BT_3689 LPG_synthase_C domain-containing protein in Bacteroides thetaiotaomicron

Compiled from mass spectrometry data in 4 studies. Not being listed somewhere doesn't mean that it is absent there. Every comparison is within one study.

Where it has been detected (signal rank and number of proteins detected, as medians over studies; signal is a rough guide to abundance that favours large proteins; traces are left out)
• cultured cells (Bacteroides thetaiotaomicron with Agathobacter rectalis); #420 of 2000 (1 study)
• cultured cells; #680 of 1900 (4 studies, 460 to 830)

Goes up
• BT1221 (G6PDH) deletion vs wild type, in whole cells of Bacteroides thetaiotaomicron VPI-5482: 2.6-fold (n=6)
• rokA (glucokinase) deletion vs wild type, in whole cells of Bacteroides thetaiotaomicron VPI-5482: 1.7-fold (n=5)